# Pcmt1 – Protein-L-isoaspartate(D-aspartate) O-methyltransferase in Rattus norvegicus

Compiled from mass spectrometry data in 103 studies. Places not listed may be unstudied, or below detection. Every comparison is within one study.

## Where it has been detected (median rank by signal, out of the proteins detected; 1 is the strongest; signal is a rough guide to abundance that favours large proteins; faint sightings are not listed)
• trigeminal ganglion: no. 250 of 4800 (1 study)
• visual cortex: no. 180 of 1900 (1 study)
• spinal dorsal horn: no. 200 of 1700 (1 study)
• spermatids: no. 320 of 4200 (1 study)
• spinal cord: no. 370 of 5500 (4 studies, 340 to 570)
• lateral septum: no. 320 of 3800 (1 study)
• hippocampus: no. 350 of 4000 (11 studies, middle half 280 to 500)
• neocortex: no. 320 of 3300 (1 study)
• nucleus accumbens: no. 440 of 5900 (2 studies, 210 to 670)
• frontal cortex: no. 440 of 5800 (2 studies, 140 to 740)
• right atrium: no. 460 of 5700 (1 study)
• left atrium: no. 460 of 5600 (1 study)
• spermatocytes: no. 420 of 4300 (1 study)
• left ventricle: no. 480 of 5400 (1 study)
• cerebellar white matter: no. 460 of 4900 (1 study)
• heart ventricle: no. 320 of 2100 (1 study)
• medial amygdala: no. 480 of 4500 (1 study)
• medial prefrontal cortex: no. 490 of 4500 (1 study)
• plantaris muscle: no. 250 of 1100 (1 study)
• neurointermediate lobe of pituitary: no. 690 of 7400 (2 studies, 630 to 740)
• right ventricle: no. 460 of 3200 (2 studies, 450 to 460)
• cerebral cortex: no. 510 of 3900 (1 study)
• muscle: no. 320 of 1400 (1 study)
• cerebellum molecular layer: no. 610 of 5100 (1 study)
• PC12 cells: no. 510 of 3600 (3 studies, 250 to 690)
• cultured neuronal cells: no. 680 of 6300 (1 study)
• heart left ventricle: no. 500 of 3300 (5 studies, 340 to 790)
• skeletal muscle: no. 450 of 2600 (2 studies, 320 to 580)
• testis: no. 510 of 3000 (4 studies, 370 to 790)
• heart: no. 440 of 2100 (14 studies, middle half 350 to 600)
• oligodendrocyte precursor cells: no. 570 of 3400 (1 study)
• brain: no. 560 of 3000 (8 studies, middle half 330 to 630)
• INS-1 832/13 cells: no. 700 of 3200 (1 study)
• cochlea: no. 610 of 2000 (1 study)
• lung: no. 1000 of 5100 (3 studies, 800 to 2300)
• cortical neurons: no. 980 of 4700 (1 study)
• prostate: no. 890 of 3900 (1 study)
• INS-1 cells: no. 1000 of 5000 (1 study)
• spleen: no. 760 of 2600 (1 study)
• submandibular gland: no. 1000 of 4700 (1 study)
• thymus: no. 960 of 3800 (1 study)
• ependymal cells: no. 540 of 1100 (1 study)
• NR8383 cells: no. 990 of 3700 (2 studies, 880 to 1100)
• Sertoli cells: no. 1100 of 4400 (1 study)
• cardiomyocytes: no. 1000 of 3500 (4 studies, 570 to 1400)
• primitive heart tube: no. 1600 of 7100 (1 study)
• glomerulus: no. 1500 of 6200 (1 study)
• INS-1E cells: no. 1800 of 6300 (2 studies, 1000 to 2600)
• heart primordium: no. 2000 of 7200 (1 study)
• NR8383 macrophages: no. 910 of 1300 (1 study)
• colon: no. 1100 of 1800 (1 study)
• kidney: no. 1600 of 4000 (6 studies, 1200 to 1900)
• RCS cells: no. 1600 of 3400 (1 study)
• ovary: no. 1400 of 2400 (1 study)
• liver: no. 1700 of 3500 (9 studies, middle half 1400 to 1900)
• astrocytes: no. 1700 of 3700 (1 study)
• atrial cardiomyocytes: no. 1900 of 4400 (1 study)
• kidney tubules: no. 2400 of 5900 (1 study)
• bone marrow mesenchymal stromal cells: no. 2900 of 7300 (1 study)

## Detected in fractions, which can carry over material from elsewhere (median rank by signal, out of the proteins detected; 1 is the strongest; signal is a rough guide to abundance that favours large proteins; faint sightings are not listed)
• prefrontal cortex, cytosol: no. 130 of 1200 (2 studies)
• striatum, membranes: no. 360 of 2400 (1 study)
• cultured neuronal cells, culture medium: no. 410 of 2900 (1 study)
• prefrontal cortex, synaptosomes: no. 360 of 1800 (1 study)
• PC12 cells, culture medium: no. 390 of 1900 (1 study)
• frontal cortex, synaptosomes: no. 910 of 6700 (1 study)
• hippocampus, synaptoneurosomes: no. 730 of 3800 (1 study)
• INS-1E cells, cytoplasm: no. 1100 of 6800 (1 study)

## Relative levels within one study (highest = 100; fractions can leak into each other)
• brain 100, skeletal muscle 91, heart 90, testis 65, down to liver 11
• testis 100, skeletal muscle 81, lung 42, kidney 21
• fractions of INS-1E cells: cytoplasm 100, whole 31, nucleus 8, membranes 6

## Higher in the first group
• 3 days of differentiation vs undifferentiated myoblasts, in membrane-enriched fraction of rat L6 myoblast cell line differentiated into myotubes: 1.4× (n=3)
• 7-day myotubes vs undifferentiated myoblasts, in membrane-enriched fraction of rat L6 myoblast cell line differentiated into myotubes: 1.8× (n=3)

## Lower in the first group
• Tbx18 transduction vs GFP transduction, in neonatal rat ventricular myocytes in culture: 1.4× (n=5)

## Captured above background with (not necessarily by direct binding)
• Lys63-ubiquitin pull-down vs control pull-down, in pull-downs from primary rat cortical neuron cultures: 11× (n=3)

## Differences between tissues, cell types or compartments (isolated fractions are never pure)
• brain vs liver, in Rattus norvegicus: 4.1× higher (n=3)
• cardiac fibroblasts vs cardiomyocytes, in Rattus norvegicus: 2.3× lower (n=3)
• cytoplasm vs total lysate, in Rattus norvegicus INS-1E cells: 2.5× higher (n=3)
• membrane fraction vs total lysate, in Rattus norvegicus INS-1E cells: 4.7× lower (n=3)
• nucleus vs total lysate, in Rattus norvegicus INS-1E cells: 3.5× lower (n=3)
• liver vs brain, in Rattus norvegicus: 9.7× lower (n=8, technical repeats)
• lung vs kidney, in Rattus norvegicus: 1.8× higher (n=4)
• skeletal muscle vs liver, both fresh frozen, in Rattus norvegicus: 10× higher (n=4)
• leg muscle vs kidney, in Rattus norvegicus: 4.1× higher (n=4)
• testis vs liver, both fresh frozen, in Rattus norvegicus: 6.1× higher (n=4)
• testis vs kidney, in Rattus norvegicus: 4.8× higher (n=4)
• testis vs liver, in Rattus norvegicus: 2.7× higher (n=3)